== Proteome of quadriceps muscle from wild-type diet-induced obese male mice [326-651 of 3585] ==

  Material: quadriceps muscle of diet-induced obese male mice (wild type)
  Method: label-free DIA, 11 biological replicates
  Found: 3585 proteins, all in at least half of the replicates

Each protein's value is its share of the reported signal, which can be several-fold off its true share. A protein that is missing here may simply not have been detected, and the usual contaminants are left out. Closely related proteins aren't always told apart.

Peroxiredoxin-2 (Prdx2): 160 ppm; Pre-B-cell leukemia transcription factor-interacting protein 1 (Pbxip1): 160 ppm; Calpain small subunit 1 (Capns1): 160 ppm; Alpha-sarcoglycan (Sgca): 160 ppm, found in 10 of 11; Carboxymethylenebutenolidase homolog (Cmbl): 160 ppm; Ras-related protein Rab-10 (Rab10): 160 ppm; Dual specificity mitogen-activated protein kinase kinase 2 (Map2k2): 160 ppm; Aspartate--tRNA ligase, cytoplasmic (Dars1): 160 ppm; Protein disulfide-isomerase (P4hb): 160 ppm; Protein-L-isoaspartate(D-aspartate) O-methyltransferase (Pcmt1): 160 ppm; Myotubularin (Mtm1): 160 ppm; Cysteine-rich protein 1 (Crip1): 160 ppm; Annexin A2 (Anxa2): 160 ppm; 14 kDa phosphohistidine phosphatase (Phpt1): 160 ppm; DnaJ homolog subfamily C member 28 (Dnajc28): 160 ppm, found in 8 of 11; Dual specificity mitogen-activated protein kinase kinase 6 (Map2k6): 150 ppm; Isoform of Q05793, Basement membrane-specific heparan sulfate proteoglycan core protein (Hspg2): 150 ppm; Synemin (Synm): 150 ppm; Carnitine O-palmitoyltransferase 2, mitochondrial (Cpt2): 150 ppm; Triadin (Trdn): 150 ppm.
Histone H1.2 (H1-2): 150 ppm; Isoform of O08709, Peroxiredoxin-6 (Prdx6): 150 ppm; Protein phosphatase 3 catalytic subunit alpha (Ppp3ca): 150 ppm; Translocon-associated protein subunit alpha (Ssr1): 150 ppm, found in 10 of 11; Mitochondrial pyruvate carrier 1 (Mpc1): 150 ppm; Aldehyde dehydrogenase 1A1 (Aldh1a1): 150 ppm; Phosphorylase b kinase regulatory subunit alpha, liver isoform (Phka2): 150 ppm, found in 10 of 11; Adenosylhomocysteinase (Ahcy): 150 ppm; Ubiquitin carboxyl-terminal hydrolase 5 (Usp5): 150 ppm; Heat shock protein beta-8 (Hspb8): 150 ppm; Peptidyl-prolyl cis-trans isomerase FKBP3 (Fkbp3): 150 ppm; Prostamide/prostaglandin F synthase (Prxl2b): 150 ppm; Obg-like ATPase 1 (Ola1): 140 ppm; Serine/threonine-protein phosphatase 2A activator (Ptpa): 140 ppm; Hemopexin (Hpx): 140 ppm; Phosphatidylinositol transfer protein alpha isoform (Pitpna): 140 ppm; Isoform of Q62407, Striated muscle-specific serine/threonine-protein kinase (Speg): 140 ppm; Isoform of E9Q3H6, Polyketide_cyc domain-containing protein (Coq10a): 140 ppm; Thioredoxin domain-containing protein 17 (Txndc17): 140 ppm; Histone H2AX (H2ax): 140 ppm.
Synaptophysin-like protein 2 (Sypl2): 140 ppm; Long-chain-fatty-acid--CoA ligase 1 (Acsl1): 140 ppm; Collagen alpha-1(XII) chain (Col12a1): 140 ppm; Epimerase family protein SDR39U1 (Sdr39u1): 140 ppm; L-lactate dehydrogenase B chain (Ldhb): 140 ppm; Dynein light chain 1, cytoplasmic (Dynll1): 130 ppm; cAMP-dependent protein kinase catalytic subunit beta (Prkacb): 130 ppm; Small ribosomal subunit protein eS6 (Rps6): 130 ppm; Carnitine O-palmitoyltransferase 1, muscle isoform (Cpt1b): 130 ppm; Thioredoxin-dependent peroxide reductase, mitochondrial (Prdx3): 130 ppm; Stress-70 protein, mitochondrial (Hspa9): 130 ppm; Cysteine-rich protein 2 (Crip2): 130 ppm; Myelin protein P0 (Mpz): 130 ppm; LIM and cysteine-rich domains protein 1 (Lmcd1): 130 ppm; Barrier-to-autointegration factor (Banf1): 130 ppm; Exportin-2 (Cse1l): 130 ppm; Adenylyl cyclase-associated protein 2 (Cap2): 130 ppm; T-complex protein 1 subunit beta (Cct2): 130 ppm; DnaJ homolog subfamily C member 11 (Dnajc11): 130 ppm; 26S proteasome regulatory subunit 4 (Psmc1): 130 ppm.
Myelin basic protein (Mbp): 130 ppm; Dysferlin (Dysf): 130 ppm; Ubiquitin-conjugating enzyme E2 G1 (Ube2g1): 130 ppm; Eukaryotic initiation factor 4A-II (Eif4a2): 130 ppm; C-1-tetrahydrofolate synthase, cytoplasmic (Mthfd1): 130 ppm; Cytochrome b-c1 complex subunit 6, mitochondrial (Uqcrh): 130 ppm; Large ribosomal subunit protein eL19 (Rpl19): 130 ppm; Cell division control protein 42 homolog (Cdc42): 120 ppm; Myosin light chain kinase 2, skeletal/cardiac muscle (Mylk2): 120 ppm; cAMP-dependent protein kinase type I-alpha regulatory subunit (Prkar1a): 120 ppm; Platelet glycoprotein 4 (Cd36): 120 ppm; Prohibitin-2 (Phb2): 120 ppm; Annexin A11 (Anxa11): 120 ppm; Glutathione S-transferase omega-1 (Gsto1): 120 ppm; Heme oxygenase 2 (Hmox2): 120 ppm; Heterogeneous nuclear ribonucleoproteins A2/B1 (Hnrnpa2b1): 120 ppm; Microtubule-associated protein 4 (Map4): 120 ppm; Cytochrome c oxidase subunit 8B, mitochondrial (Cox8b): 120 ppm, found in 8 of 11; Transthyretin (Ttr): 120 ppm; Small ribosomal subunit protein uS13 (Rps18): 120 ppm.
Small ribosomal subunit protein eS26 (Rps26): 120 ppm; MAP kinase-activated protein kinase 2 (Mapkapk2): 120 ppm; Haloacid dehalogenase-like hydrolase domain-containing protein 2 (Hdhd2): 120 ppm; Branched-chain-amino-acid aminotransferase, mitochondrial (Bcat2): 120 ppm; Large ribosomal subunit protein eL18 (Rpl18): 120 ppm; Atypical kinase COQ8A, mitochondrial (Coq8a): 120 ppm; Myozenin-2 (Myoz2): 120 ppm; Inositol monophosphatase 1 (Impa1): 120 ppm; NADH dehydrogenase [ubiquinone] 1 beta subcomplex subunit 6 (Ndufb6): 120 ppm; Glycogen [starch] synthase, liver (Gys2): 120 ppm, found in 7 of 11; Dynamin-like GTPase OPA1, mitochondrial (Opa1): 120 ppm; Eukaryotic translation initiation factor 3 subunit H (Eif3h): 120 ppm; Isoform of P01867, Immunoglobulin heavy constant gamma 2B (Ighg2b): 120 ppm; Propionyl-CoA carboxylase alpha chain, mitochondrial (Pcca): 120 ppm; Serine beta-lactamase-like protein LACTB, mitochondrial (Lactb): 120 ppm; Synaptopodin 2-like protein (Synpo2l): 120 ppm; Alpha-1-syntrophin (Snta1): 120 ppm, found in 10 of 11; L-2-hydroxyglutarate dehydrogenase, mitochondrial (L2hgdh): 110 ppm, found in 9 of 11; Glycerol-3-phosphate dehydrogenase, mitochondrial (Gpd2): 110 ppm; NADH dehydrogenase [ubiquinone] 1 subunit C2 (Ndufc2): 110 ppm.
Creatine kinase B-type (Ckb): 110 ppm; Glutathione S-transferase Mu 5 (Gstm5): 110 ppm; Dolichyl-diphosphooligosaccharide--protein glycosyltransferase subunit 1 (Rpn1): 110 ppm; Isoform of Q70KF4, Cardiomyopathy-associated protein 5 (Cmya5): 110 ppm; Eukaryotic translation initiation factor 4E type 3 (Eif4e3): 110 ppm; Immunoglobulin kappa constant (Igkc): 110 ppm; Prelamin-A/C (Lmna): 110 ppm; NADH dehydrogenase [ubiquinone] iron-sulfur protein 4, mitochondrial (Ndufs4): 110 ppm; Tubulin beta-5 chain (Tubb5): 110 ppm, found in 9 of 11; NADH dehydrogenase [ubiquinone] iron-sulfur protein 3, mitochondrial (Ndufs3): 110 ppm; Bifunctional epoxide hydrolase 2 (Ephx2): 110 ppm; Protein disulfide-isomerase A4 (Pdia4): 110 ppm; Mitochondrial pyruvate carrier 2 (Mpc2): 110 ppm; Peptidyl-prolyl cis-trans isomerase FKBP1A (Fkbp1a): 110 ppm; Alcohol dehydrogenase class-3 (Adh5): 110 ppm; Heat shock 70 kDa protein 1B (Hspa1b/Hspa1a): 110 ppm; Pyruvate dehydrogenase phosphatase regulatory subunit, mitochondrial (Pdpr): 110 ppm; NADH dehydrogenase [ubiquinone] iron-sulfur protein 7, mitochondrial (Ndufs7): 110 ppm; Telethonin (Tcap): 110 ppm; Tubulin beta-2A chain (Tubb2a): 110 ppm.
Cathepsin B (Ctsb): 110 ppm; Collagen alpha-2(V) chain (Col5a2): 110 ppm; 26S proteasome non-ATPase regulatory subunit 1 (Psmd1): 110 ppm; Leukotriene A-4 hydrolase (Lta4h): 110 ppm; Cadherin-13 (Cdh13): 110 ppm; Trifunctional purine biosynthetic protein adenosine-3 (Gart): 110 ppm; NAD(P)H-hydrate epimerase (Naxe): 110 ppm; Myomesin-1 (Myom1): 110 ppm; Acyl-coenzyme A thioesterase 1 (Acot1): 110 ppm; Large ribosomal subunit protein uL3-like (Rpl3l): 110 ppm; Cytochrome c oxidase subunit 7A2, mitochondrial (Cox7a2): 110 ppm, found in 9 of 11; Arginine--tRNA ligase, cytoplasmic (Rars1): 110 ppm; Peptidyl-prolyl cis-trans isomerase A (Ppia): 110 ppm; Apolipoprotein A-I (Apoa1): 110 ppm; Ras-related GTP-binding protein A (Rraga): 110 ppm; Echinoderm microtubule-associated protein-like 1 (Eml1): 110 ppm; cAMP-regulated phosphoprotein 19 (Arpp19): 110 ppm; Large ribosomal subunit protein eL20 (Rpl18a): 100 ppm; Calpain-2 catalytic subunit (Capn2): 100 ppm; Peptidyl-prolyl cis-trans isomerase B (Ppib): 100 ppm.
Myosin, heavy chain 15 (Myh15): 100 ppm; Nicotinamide phosphoribosyltransferase (Nampt): 100 ppm; Dihydrolipoyllysine-residue acetyltransferase component of pyruvate dehydrogenase complex, mitochondrial (Dlat): 100 ppm; Isoform of P53026, Ribosomal protein (Rpl10a): 100 ppm; Carbonyl reductase [NADPH] 1 (Cbr1): 100 ppm; Small ribosomal subunit protein RACK1 (Rack1): 100 ppm; Amine oxidase [flavin-containing] B (Maob): 100 ppm; Sodium/potassium-transporting ATPase subunit beta-1 (Atp1b1): 100 ppm; Aquaporin-1 (Aqp1): 100 ppm, found in 7 of 11; Endoplasmin (Hsp90b1): 100 ppm; Heat shock protein beta-2 (Hspb2): 100 ppm; Prolyl endopeptidase (Prep): 100 ppm; Histone H1.4 (H1-4): 100 ppm; Small muscular protein (Smpx): 100 ppm, found in 7 of 11; Large ribosomal subunit protein uL29 (Rpl35): 100 ppm; NADH dehydrogenase [ubiquinone] 1 beta subcomplex subunit 11, mitochondrial (Ndufb11): 100 ppm; T-complex protein 1 subunit delta (Cct4): 100 ppm; Glycerol-3-phosphate phosphatase (Pgp): 100 ppm, found in 10 of 11; Aminoacyl tRNA synthase complex-interacting multifunctional protein 2 (Aimp2): 99 ppm; Tryptophan--tRNA ligase, cytoplasmic (Wars1): 99 ppm.
ATP synthase F(0) complex subunit e, mitochondrial (Atp5me): 99 ppm; Protein phosphatase 1 regulatory subunit 7 (Ppp1r7): 99 ppm; NADH-ubiquinone oxidoreductase chain 5 (Mtnd5): 99 ppm; Heat shock 70 kDa protein 1-like (Hspa1l): 99 ppm, found in 10 of 11; Glutathione peroxidase 1 (Gpx1): 99 ppm; Cerebral dopamine neurotrophic factor (Cdnf): 98 ppm; Bisphosphoglycerate mutase (Bpgm): 98 ppm; Large ribosomal subunit protein uL15 (Rpl27a): 98 ppm; EH domain-containing protein 3 (Ehd3): 98 ppm; Alpha-1-antitrypsin 1-5 (Serpina1e): 97 ppm, found in 8 of 11; Myosin-1 (Myh1): 97 ppm; Vacuolar protein-sorting-associated protein 25 (Vps25): 97 ppm; Rab GDP dissociation inhibitor beta (Gdi2): 97 ppm; Apolipoprotein A-IV (Apoa4): 97 ppm; Dystroglycan 1 (Dag1): 97 ppm; FH1/FH2 domain-containing protein 1 (Fhod1): 96 ppm; Annexin A5 (Anxa5): 96 ppm; NADH dehydrogenase [ubiquinone] 1 beta subcomplex subunit 3 (Ndufb3): 95 ppm; Glutathione S-transferase A4 (Gsta4): 95 ppm; Acyl-coenzyme A thioesterase 2, mitochondrial (Acot2): 95 ppm.
Transaldolase (Taldo1): 95 ppm; Filamin-A (Flna): 94 ppm; Large ribosomal subunit protein eL21 (Rpl21): 94 ppm; Peptidyl-prolyl cis-trans isomerase F, mitochondrial (Ppif): 94 ppm; Proteasome adapter and scaffold protein ECM29 (Ecpas): 94 ppm; Caveolae-associated protein 3 (Cavin3): 94 ppm; Isoform of Q99KB8, Hydroxyacylglutathione hydrolase, mitochondrial (Hagh): 94 ppm; Laminin subunit beta-1 (Lamb1): 94 ppm; Vitamin D-binding protein (Gc): 93 ppm; MICOS complex subunit Mic19 (Chchd3): 93 ppm; Proteasome subunit beta type-6 (Psmb6): 93 ppm; SPRY domain-containing protein 4 (Spryd4): 93 ppm, found in 10 of 11; Tripartite motif-containing protein 72 (Trim72): 93 ppm; Quinone oxidoreductase (Cryz): 92 ppm; Spectrin beta chain, non-erythrocytic 1 (Sptbn1): 92 ppm; Large ribosomal subunit protein uL11 (Rpl12): 92 ppm; Small integral membrane protein 11 (Smim11): 92 ppm; Isoform of Q8BK30, Complex I-9kD (Ndufv3): 91 ppm; NADH-ubiquinone oxidoreductase chain 4 (Mtnd4): 91 ppm; [Pyruvate dehydrogenase (acetyl-transferring)] kinase isozyme 2, mitochondrial (Pdk2): 91 ppm.
Large ribosomal subunit protein uL16 (Rpl10): 90 ppm; Serpin B6 (Serpinb6): 90 ppm; Carboxypeptidase Q (Cpq): 90 ppm, found in 10 of 11; Small ribosomal subunit protein uS14 (Rps29): 90 ppm, found in 9 of 11; Stress-induced-phosphoprotein 1 (Stip1): 90 ppm; Aldo-keto reductase family 1 member A1 (Akr1a1): 90 ppm; Aflatoxin B1 aldehyde reductase member 2 (Akr7a2): 90 ppm, found in 10 of 11; ATP-binding cassette sub-family C member 9 (Abcc9): 89 ppm; NADH dehydrogenase [ubiquinone] 1 beta subcomplex subunit 8, mitochondrial (Ndufb8): 89 ppm; High mobility group protein B2 (Hmgb2): 89 ppm; Fibrinogen beta chain (Fgb): 88 ppm; Anoctamin-6 (Ano6): 88 ppm, found in 7 of 11; [Pyruvate dehydrogenase [acetyl-transferring]]-phosphatase 1, mitochondrial (Pdp1): 88 ppm; Starch-binding domain-containing protein 1 (Stbd1): 88 ppm; Methylthioribose-1-phosphate isomerase (Mri1): 88 ppm; FUN14 domain-containing protein 2 (Fundc2): 88 ppm; Ribose-phosphate pyrophosphokinase 1 (Prps1): 88 ppm; Isoform of O70209, PDZ and LIM domain protein 3 (Pdlim3): 88 ppm; Isovaleryl-CoA dehydrogenase, mitochondrial (Ivd): 87 ppm; F-actin-capping protein subunit beta (Capzb): 87 ppm.
5'-AMP-activated protein kinase catalytic subunit alpha-2 (Prkaa2): 87 ppm; Clathrin heavy chain 1 (Cltc): 87 ppm; Monocarboxylate transporter 4 (Slc16a3): 87 ppm; NADH dehydrogenase [ubiquinone] 1 alpha subcomplex subunit 5 (Ndufa5): 87 ppm; Histone H1.3 (H1-3): 87 ppm, found in 8 of 11; Thioredoxin reductase-like selenoprotein T (Selenot): 87 ppm; Aspartyl aminopeptidase (Dnpep): 86 ppm; Isoform of Q9JHR7, Insulin-degrading enzyme (Ide): 86 ppm; Ras-related protein Rab-1B (Rab1b): 86 ppm, found in 8 of 11; Secernin-3 (Scrn3): 86 ppm; Delta(3,5)-Delta(2,4)-dienoyl-CoA isomerase, mitochondrial (Ech1): 86 ppm; Synaptophysin-like protein 1 (Sypl1): 85 ppm; Phospholipid hydroperoxide glutathione peroxidase GPX4 (Gpx4): 85 ppm; Isoform of P24452, Capping protein (Actin filament), gelsolin-like (Capg): 85 ppm; 26S proteasome non-ATPase regulatory subunit 7 (Psmd7): 85 ppm; Mannose-6-phosphate isomerase (Mpi): 85 ppm; NADH dehydrogenase [ubiquinone] 1 alpha subcomplex subunit 11 (Ndufa11): 85 ppm, found in 10 of 11; MICOS complex subunit Mic26 (Apoo): 85 ppm; Beta-1-syntrophin (Sntb1): 85 ppm; Protein-arginine deiminase type-2 (Padi2): 85 ppm.
Acylphosphatase-1 (Acyp1): 85 ppm; Small ribosomal subunit protein eS1 (Rps3a): 85 ppm; Collagen alpha-1(IV) chain (Col4a1): 85 ppm, found in 9 of 11; Protein canopy homolog 2 (Cnpy2): 84 ppm; Voltage-dependent L-type calcium channel subunit alpha-1S (Cacna1s): 84 ppm; Glutathione peroxidase 3 (Gpx3): 84 ppm, found in 9 of 11; Acyl-Coenzyme A dehydrogenase family, member 12 (Acad12): 84 ppm; Proteasome subunit beta type-2 (Psmb2): 84 ppm; Ras-related protein Rap-1A (Rap1a): 84 ppm; Large ribosomal subunit protein bL28m (Mrpl28): 84 ppm; Synaptopodin-2 (Synpo2): 83 ppm; Voltage-dependent calcium channel gamma-6 subunit (Cacng6): 83 ppm, found in 10 of 11; Serum paraoxonase/lactonase 3 (Pon3): 83 ppm; Alpha-actinin-4 (Actn4): 83 ppm; Protein lin-7 homolog A (Lin7a): 83 ppm; Proteasome subunit beta type-5 (Psmb5): 83 ppm, found in 10 of 11; Xaa-Pro dipeptidase (Pepd): 83 ppm, found in 10 of 11; Small ribosomal subunit protein uS17 (Rps11): 83 ppm; Ubiquitin-fold modifier-conjugating enzyme 1 (Ufc1): 82 ppm; Junctophilin-1 (Jph1): 82 ppm.
SH3 domain-binding glutamic acid-rich protein (Sh3bgr): 82 ppm; Tubulin alpha-1C chain (Tuba1c): 82 ppm; NADH dehydrogenase [ubiquinone] iron-sulfur protein 8, mitochondrial (Ndufs8): 81 ppm; Fatty acid-binding protein, adipocyte (Fabp4): 81 ppm; Acyl-coenzyme A thioesterase 13 (Acot13): 81 ppm; Small ribosomal subunit protein eS17 (Rps17): 81 ppm; ADP-ribosylation factor 3 (Arf3): 81 ppm, found in 10 of 11; Small ribosomal subunit protein uS12 (Rps23): 81 ppm, found in 10 of 11; Spermine synthase (Sms): 81 ppm; Small ribosomal subunit protein uS8 (Rps15a): 80 ppm; Threonine--tRNA ligase 2, cytoplasmic (Tars3): 80 ppm; 3-mercaptopyruvate sulfurtransferase (Mpst): 80 ppm; Cytosolic 5'-nucleotidase 3A (Nt5c3a): 80 ppm; NADH dehydrogenase [ubiquinone] 1 alpha subcomplex subunit 2 (Ndufa2): 79 ppm; Large ribosomal subunit protein eL14 (Rpl14): 79 ppm; ATP synthase F(0) complex subunit 8 (Mtatp8): 79 ppm; Neuroplastin (Nptn): 79 ppm; Large ribosomal subunit protein eL6 (Rpl6): 79 ppm; Isoform of Q8BGH4, Receptor expression-enhancing protein (Reep1): 78 ppm; Translationally-controlled tumor protein (Tpt1): 78 ppm.
Isoform of P12367, Protein kinase, cAMP dependent regulatory, type II alpha (Prkar2a): 78 ppm; ADP-ribosylhydrolase ARH1 (Adprh): 78 ppm; Putative mitochondrial transporter UCP3 (Ucp3): 78 ppm, found in 8 of 11; Fibrillin-1 (Fbn1): 78 ppm; Succinate dehydrogenase [ubiquinone] cytochrome b small subunit, mitochondrial (Sdhd): 78 ppm, found in 6 of 11; Hydroxyacyl-coenzyme A dehydrogenase, mitochondrial (Hadh): 77 ppm; Voltage-gated monoatomic cation channel TMEM109 (Tmem109): 77 ppm; Histone-lysine N-methyltransferase SETD7 (Setd7): 77 ppm; Persulfide dioxygenase ETHE1, mitochondrial (Ethe1): 77 ppm; Trimeric intracellular cation channel type A (Tmem38a): 77 ppm; Ras-related protein Rab-11B (Rab11b): 77 ppm; CD151 antigen (Cd151): 77 ppm; Elongation factor Tu, mitochondrial (Tufm): 76 ppm; Pregnancy zone protein (Pzp): 76 ppm; Biliverdin reductase A (Blvra): 76 ppm; Inorganic pyrophosphatase (Ppa1): 76 ppm; Eukaryotic translation initiation factor 3 subunit A (Eif3a): 76 ppm; Calcium-binding protein 39 (Cab39): 76 ppm; Ubiquitin-conjugating enzyme E2 D3 (Ube2d3): 76 ppm, found in 8 of 11; Lamina-associated polypeptide 2, isoforms beta/delta/epsilon/gamma (Tmpo): 76 ppm.
V-type proton ATPase catalytic subunit A (Atp6v1a): 75 ppm; Methanethiol oxidase (Selenbp1): 75 ppm; Protein-glutamine gamma-glutamyltransferase 2 (Tgm2): 75 ppm; Serine/threonine-protein kinase SBK2 (Sbk2): 75 ppm; Large ribosomal subunit protein eL28 (Rpl28): 75 ppm; Apoptosis-inducing factor 1, mitochondrial (Aifm1): 75 ppm; Serine/threonine-protein phosphatase 2A 55 kDa regulatory subunit B alpha isoform (Ppp2r2a): 75 ppm; Gm49804 readthrough, Nudix hydrolase domain-containing protein (Gm49804): 75 ppm; Isoform of Q02566, Myosin_tail_1 domain-containing protein (Myh6): 75 ppm, found in 6 of 11; Eukaryotic translation initiation factor 3 subunit I (Eif3i): 75 ppm; Calreticulin (Calr): 74 ppm; Ras-related protein Rab-21 (Rab21): 74 ppm; Damage-control phosphatase ARMT1 (Armt1): 74 ppm; Small ribosomal subunit protein uS3 (Rps3): 74 ppm; Cytosolic non-specific dipeptidase (Cndp2): 74 ppm; 26S proteasome regulatory subunit 6B (Psmc4): 74 ppm; Scaffold protein ILK (Ilk): 74 ppm; Apolipoprotein A-II (Apoa2): 73 ppm; Adenylate kinase 2, mitochondrial (Ak2): 73 ppm; Protein Niban 2 (Niban2): 72 ppm, found in 7 of 11.
Malignant T-cell-amplified sequence 1 (Mcts1): 72 ppm; Bifunctional glutamate/proline--tRNA ligase (Eprs1): 72 ppm; Y-box-binding protein 3 (Ybx3): 72 ppm, found in 9 of 11; 6-phosphogluconolactonase (Pgls): 72 ppm; Myopalladin (Mypn): 72 ppm; Mast cell protease 4 (Mcpt4): 72 ppm.